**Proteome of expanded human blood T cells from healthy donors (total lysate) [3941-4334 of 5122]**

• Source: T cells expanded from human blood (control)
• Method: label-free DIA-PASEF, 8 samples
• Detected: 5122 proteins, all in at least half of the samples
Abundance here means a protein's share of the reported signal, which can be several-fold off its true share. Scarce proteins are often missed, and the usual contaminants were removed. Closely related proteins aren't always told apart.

gene,protein id,share (ppm),found in
COG2,Q14746,25,8/8
SYTL2,Q9HCH5,25,8/8
RNF181,Q9P0P0,25,6/8
RBL2,Q08999,25,8/8
CASTOR1,Q8WTX7,25,8/8
AGO1,Q9UL18,25,8/8
SENP1,Q9P0U3,25,8/8
METTL1,Q9UBP6,25,6/8
MRPS35,P82673,25,8/8
RING1,Q06587,25,8/8
IFT25,Q9Y547,25,8/8
ARMH3,Q5T2E6,25,8/8
SSNA1,O43805,25,4/8
ENPP4,Q9Y6X5,25,7/8
CDC123,O75794,25,8/8
NGLY1,Q96IV0,25,8/8
NDUFB1,O75438,25,5/8
PLXNB2,O15031,25,8/8
MMAB,Q96EY8,25,8/8
RHBDD2,Q6NTF9,25,8/8
CEACAM1,P13688,25,8/8
RPP38,P78345,25,7/8
B3GAT3,O94766,25,6/8
TTC27,Q6P3X3,25,8/8
SAMD9L,Q8IVG5,25,8/8
KDSR,Q06136,25,8/8
MAPKAPK2,P49137,25,8/8
TMEM68,Q96MH6,25,8/8
HEBP1,Q9NRV9,25,8/8
ARMC6,Q6NXE6,25,8/8
CEP55,Q53EZ4,25,8/8
LIN7A/LIN7C,O14910,25,8/8
SERPINH1,P50454,25,8/8
RBMXL1,Q96E39,25,8/8
PGM3,O95394,25,8/8
TRMT5,Q32P41,25,8/8
PRRC2A,P48634,25,8/8
GOLGA4,Q13439,25,8/8
MTIF2,P46199,25,8/8
EMC3,Q9P0I2,25,8/8
IL2RB,P14784,25,7/8
KNTC1,P50748,25,8/8
SDC4,P31431,25,7/8
ANAPC1,Q9H1A4,25,8/8
FCHSD1,Q86WN1,25,8/8
MIX23,Q4VC31,25,8/8
TTC38,Q5R3I4,25,8/8
UBR1,Q8IWV7,25,8/8
EHMT1,Q9H9B1,25,8/8
AKAP9,Q99996,25,8/8
ARL1,P40616,25,8/8
RNASET2,O00584,25,8/8
PITPNC1,Q9UKF7,25,7/8
ZMIZ2,Q8NF64,25,8/8
MPG,P29372,25,8/8
DYRK1A,Q13627,25,8/8
TAF5,Q15542,25,8/8
VPS8,Q8N3P4,25,8/8
MON2,Q7Z3U7,24,8/8
COG7,P83436,24,8/8
ARHGAP10,A1A4S6,24,7/8
PHYKPL,Q8IUZ5,24,8/8
ITPR1,Q14643,24,8/8
TM9SF1,O15321,24,8/8
CCDC97,Q96F63,24,8/8
ANAPC2,Q9UJX6,24,8/8
TELO2,Q9Y4R8,24,8/8
FBXW11,Q9UKB1,24,8/8
ABCD1,P33897,24,8/8
NUB1,Q9Y5A7,24,8/8
SMG1,Q96Q15,24,8/8
TATDN1,Q6P1N9,24,8/8
DEGS1,O15121,24,8/8
DCUN1D5,Q9BTE7,24,8/8
HBB,P68871,24,6/8
PLXNA1,Q9UIW2,24,8/8
BLOC1S5,Q8TDH9,24,7/8
CHD8,Q9HCK8,24,8/8
BRAT1,Q6PJG6,24,8/8
NAXD,Q8IW45,24,8/8
SCFD2,Q8WU76,24,8/8
CLEC16A,Q2KHT3,24,8/8
HACL1,Q9UJ83,24,8/8
PGPEP1,Q9NXJ5,24,8/8
FNDC3A,Q9Y2H6,24,8/8
MAP3K7,O43318,24,8/8
PHF3,Q92576,24,8/8
PALM2AKAP2,Q9Y2D5,24,7/8
SETX,Q7Z333,24,8/8
SMG7,Q92540,24,8/8
CEP97,Q8IW35,24,7/8
TIMM21,Q9BVV7,24,8/8
EIF4E2,O60573,24,8/8
SLC17A5,Q9NRA2,24,8/8
SFSWAP,Q12872,24,8/8
DUSP12,Q9UNI6,24,8/8
FTSJ1,Q9UET6,24,8/8
YBX3,P16989,24,8/8
TRIP10,Q15642,24,8/8
NLRC3,Q7RTR2,24,8/8
SDR39U1,Q9NRG7,24,8/8
ITPR2,Q14571,24,8/8
PHF10,Q8WUB8,24,6/8
STRN4,Q9NRL3,24,8/8
SLMAP,Q14BN4,24,8/8
ACSF2,Q96CM8,24,8/8
EEA1,Q15075,24,8/8
SBNO1,A3KN83,24,8/8
PIEZO1,Q92508,24,8/8
RAF1,P04049,24,8/8
NEMP1,O14524,23,8/8
RRAGA,Q7L523,23,8/8
SELENOT,P62341,23,8/8
SCAF1,Q9H7N4,23,8/8
AMDHD2,Q9Y303,23,8/8
IRF2BP2,Q7Z5L9,23,8/8
AFG2B,Q9BVQ7,23,8/8
UBE2J1,Q9Y385,23,8/8
RACGAP1,Q9H0H5,23,8/8
GPR15,P49685,23,8/8
USP4,Q13107,23,8/8
TRBV20-1,A0A075B6N2,23,5/8
CENPB,P07199,23,8/8
GGA3,Q9NZ52,23,8/8
SELENOS,Q9BQE4,23,8/8
DNAJB12,Q9NXW2,23,8/8
RFK,Q969G6,23,8/8
PC,P11498,23,8/8
PIGK,Q92643,23,8/8
ORMDL2,Q53FV1,23,6/8
COG1,Q8WTW3,23,8/8
CDKAL1,Q5VV42,23,8/8
SYVN1,Q86TM6,23,5/8
TRMT1L,Q7Z2T5,23,8/8
MFSD6,Q6ZSS7,23,8/8
SMAD4,Q13485,23,8/8
Mgu,P10746,23,8/8
CORO1B,Q9BR76,23,7/8
MCAM,P43121,23,8/8
TRAPPC10,P48553,23,8/8
UPF2,Q9HAU5,23,8/8
LPIN1,Q14693,23,7/8
IGSF8,Q969P0,23,8/8
SCAF11,Q99590,23,8/8
HSF1,Q00613,23,8/8
S100P,P25815,23,7/8
FANCD2,Q9BXW9,23,8/8
TCF25,Q9BQ70,23,8/8
HPS6,Q86YV9,23,8/8
NDUFB8,O95169,23,8/8
CHURC1,Q8WUH1,23,8/8
CEP43,O95684,23,8/8
ERGIC2,Q96RQ1,23,8/8
COMMD9,Q9P000,23,8/8
RXRB,P28702,23,8/8
BUD13,Q9BRD0,23,6/8
MAN1A2,O60476,23,8/8
SYF2,O95926,23,8/8
BCCIP,Q9P287,23,8/8
ERCC6,Q03468,23,7/8
CXXC1,Q9P0U4,23,8/8
GALK2,Q01415,23,8/8
CIT,O14578,23,8/8
ITCH,Q96J02,23,8/8
UBR2,Q8IWV8,23,8/8
CRK,P46108,23,8/8
RCAN3,Q9UKA8,23,8/8
DERA,Q9Y315,23,8/8
ST3GAL1,Q11201,23,8/8
PTER,Q96BW5,23,8/8
APBA3,O96018,23,7/8
MRPS26,Q9BYN8,23,8/8
SLC27A3,Q5K4L6,23,7/8
SLC16A7,O60669,23,8/8
ADCY7,P51828,23,8/8
CHTF18,Q8WVB6,22,8/8
CTDNEP1,O95476,22,8/8
IKBIP,Q70UQ0,22,8/8
ALG2,Q9H553,22,8/8
EARS2,Q5JPH6,22,6/8
KDM3A,Q9Y4C1,22,7/8
KYAT1,Q16773,22,6/8
AVL9,Q8NBF6,22,8/8
RBBP6,Q7Z6E9,22,8/8
UEVLD,Q8IX04,22,8/8
ATG9A,Q7Z3C6,22,8/8
GTF2E1,P29083,22,8/8
SNRNP27,Q8WVK2,22,7/8
TRIP11,Q15643,22,8/8
SELENOK,Q9Y6D0,22,7/8
CYTH4,Q9UIA0,22,8/8
STX18,Q9P2W9,22,8/8
ELP5,Q8TE02,22,8/8
RPRD2,Q5VT52,22,8/8
BECN1,Q14457,22,8/8
TDRD3,Q9H7E2,22,6/8
COG6,Q9Y2V7,22,8/8
RRP8,O43159,22,7/8
TDP2,O95551,22,6/8
C19orf53,Q9UNZ5,22,8/8
GAA,P10253,22,8/8
LLGL1,Q15334,22,8/8
PHRF1,Q9P1Y6,22,7/8
QTRT1,Q9BXR0,22,8/8
UBE2G2,P60604,22,8/8
RIN3,Q8TB24,22,7/8
WDR46,O15213,22,6/8
QTRT2,Q9H974,22,8/8
EEF2K,O00418,22,8/8
WDR89,Q96FK6,22,7/8
DENND4A,Q7Z401,22,8/8
PDE4DIP,Q5VU43,22,8/8
TRAF2,Q12933,22,8/8
VAMP5,O95183,22,6/8
DDX56,Q9NY93,22,8/8
TFB2M,Q9H5Q4,22,8/8
TASOR,Q9UK61,22,8/8
AKT2,P31751,22,8/8
TUBGCP6,Q96RT7,22,8/8
PECR,Q9BY49,22,8/8
UTP14A,Q9BVJ6,22,7/8
ANAPC5,Q9UJX4,22,8/8
CPVL,Q9H3G5,22,5/8
SRCAP,Q6ZRS2,22,8/8
SPART,Q8N0X7,22,8/8
NSMCE1,Q8WV22,22,8/8
RCN2,Q14257,22,8/8
ZNF148,Q9UQR1,22,7/8
UPF3B,Q9BZI7,22,8/8
SNIP1,Q8TAD8,22,8/8
EMC4,Q5J8M3,22,7/8
WAC,Q9BTA9,22,8/8
MRPL28,Q13084,22,8/8
NSUN4,Q96CB9,22,8/8
GPR68,Q15743,22,8/8
MT-ND5,P03915,22,8/8
RASGRP2,Q7LDG7,22,8/8
NF2,P35240,22,8/8
OSBPL9,Q96SU4,22,8/8
TARS3,A2RTX5,22,8/8
DIS3L2,Q8IYB7,22,8/8
ELL,P55199,22,8/8
UTP4,Q969X6,22,8/8
RICTOR,Q6R327,22,8/8
DHX37,Q8IY37,22,8/8
GABPB1,Q06547,22,8/8
SLU7,O95391,22,8/8
ELP4,Q96EB1,22,8/8
KMT2A,Q03164,21,8/8
STXBP1,P61764,21,8/8
PPHLN1,Q8NEY8,21,8/8
RPS6KA4,O75676,21,8/8
SNX9,Q9Y5X1,21,8/8
TRAPPC14,Q8WVR3,21,8/8
PI4K2A,Q9BTU6,21,8/8
HPGDS,O60760,21,7/8
AGPAT1,Q99943,21,8/8
LRCH1,Q9Y2L9,21,8/8
SELENOO,Q9BVL4,21,8/8
MITD1,Q8WV92,21,8/8
MTMR14,Q8NCE2,21,8/8
MTHFR,P42898,21,8/8
HAUS6,Q7Z4H7,21,8/8
CD101,Q93033,21,7/8
ARK2N,Q96B23,21,6/8
HELB,Q8NG08,21,8/8
LIME1,Q9H400,21,6/8
NGDN,Q8NEJ9,21,8/8
CTU2,Q2VPK5,21,7/8
PIP4P1,Q86T03,21,7/8
NCAPH2,Q6IBW4,21,7/8
KIF1B,O60333,21,8/8
DENND3,A2RUS2,21,8/8
ALG13,Q9NP73,21,8/8
MKRN2,Q9H000,21,8/8
DCP1A,Q9NPI6,21,8/8
TACO1,Q9BSH4,21,8/8
ALAS1,P13196,21,7/8
PLCD1,P51178,21,8/8
CSTF2T,Q9H0L4,21,8/8
KIF3B,O15066,21,8/8
BOD1L1,Q8NFC6,21,8/8
HMGN4,O00479,21,7/8
GNA15,P30679,21,8/8
PKP1,Q13835,21,4/8
SENP3,Q9H4L4,21,8/8
GDAP1,Q8TB36,21,8/8
NSMCE4A,Q9NXX6,21,8/8
NFU1,Q9UMS0,21,8/8
SP3,Q02447,21,8/8
COQ8A,Q8NI60,21,8/8
UBE2H,P62256,21,8/8
ORC3,Q9UBD5,21,8/8
CDK17,Q00537,21,8/8
GINS3,Q9BRX5,21,8/8
NIFK,Q9BYG3,21,8/8
USP25,Q9UHP3,21,8/8
ATP7A,Q04656,21,8/8
NPEPL1,Q8NDH3,21,8/8
TNFSF14,O43557,21,8/8
ABCB8,Q9NUT2,21,7/8
MED23,Q9ULK4,21,8/8
MYEF2,Q9P2K5,21,7/8
CMC1,Q7Z7K0,21,8/8
ODR4,Q5SWX8,21,8/8
TDRKH,Q9Y2W6,21,8/8
RABEP2,Q9H5N1,21,8/8
SIK3,Q9Y2K2,20,6/8
SMC6,Q96SB8,20,8/8
CUSTOS,Q96C57,20,8/8
FUCA1,P04066,20,8/8
TTC5,Q8N0Z6,20,8/8
ATAD3B,Q5T9A4,20,8/8
CCNT1,O60563,20,8/8
SEPHS2,Q99611,20,5/8
KATNB1,Q9BVA0,20,8/8
STIM2,Q9P246,20,8/8
SUGP2,Q8IX01,20,8/8
NISCH,Q9Y2I1,20,6/8
PIK3C2A,O00443,20,7/8
HAX1,O00165,20,7/8
IFT27,Q9BW83,20,8/8
CNOT11,Q9UKZ1,20,8/8
KIN,O60870,20,8/8
USP28,Q96RU2,20,8/8
CENPV,Q7Z7K6,20,8/8
ERCC3,P19447,20,8/8
CLK3,P49761,20,8/8
ADAM17,P78536,20,8/8
DDHD1,Q8NEL9,20,8/8
ILVBL,A1L0T0,20,8/8
MBP,P02686,20,4/8
RRP15,Q9Y3B9,20,8/8
DCAF13,Q9NV06,20,8/8
GLA,P06280,20,8/8
NTPCR,Q9BSD7,20,8/8
GTF2E2,P29084,20,8/8
GPN1,Q9HCN4,20,8/8
COMMD7,Q86VX2,20,7/8
HAUS5,O94927,20,8/8
LIMD1,Q9UGP4,20,8/8
FIBP,O43427,20,8/8
PYCR3,Q53H96,20,8/8
STXBP5,Q5T5C0,20,8/8
TRMT2A,Q8IZ69,20,8/8
CDCA8,Q53HL2,20,8/8
ANXA3,P12429,20,6/8
XIAP,P98170,20,8/8
PPP1R11,O60927,20,7/8
NR2C2,P49116,20,8/8
MIF4GD,A9UHW6,20,7/8
WARS2,Q9UGM6,20,8/8
PPFIA1,Q13136,20,8/8
GPS2,Q13227,20,6/8
IGHG2,P01859,20,7/8
DCUN1D3,Q8IWE4,20,8/8
SLBP,Q14493,20,8/8
MED6,O75586,20,8/8
FBXO45,P0C2W1,20,8/8
PLEKHA5,Q9HAU0,20,7/8
HELZ,P42694,20,8/8
ZNFX1,Q9P2E3,20,8/8
DNAJA3,Q96EY1,20,8/8
YPEL5,P62699,20,8/8
PHC3,Q8NDX5,20,7/8
SHKBP1,Q8TBC3,20,8/8
WIZ,O95785,20,6/8
GTF3C4,Q9UKN8,19,8/8
HERC5,Q9UII4,19,6/8
USP19,O94966,19,8/8
BLOC1S3,Q6QNY0,19,8/8
MPC1,Q9Y5U8,19,6/8
NUFIP2,Q7Z417,19,8/8
MOCS3,O95396,19,8/8
TSC2,P49815,19,8/8
EMC10,Q5UCC4,19,5/8
SPTY2D1,Q68D10,19,7/8
NFRKB,Q6P4R8,19,8/8
MRPS25,P82663,19,8/8
MAPKAP1,Q9BPZ7,19,7/8
ANAPC10,Q9UM13,19,8/8
IDUA,P35475,19,8/8
SFT2D3,Q587I9,19,8/8
PHF23,Q9BUL5,19,7/8
NUDT9,Q9BW91,19,8/8
DYM,Q7RTS9,19,7/8
MARCKSL1,P49006,19,8/8
RSRC2,Q7L4I2,19,8/8
ZNF22,P17026,19,8/8
ALG9,Q9H6U8,19,8/8
MSMO1,Q15800,19,8/8
MRPL48,Q96GC5,19,8/8
CDK13,Q14004,19,8/8
VMA12,Q8N511,19,8/8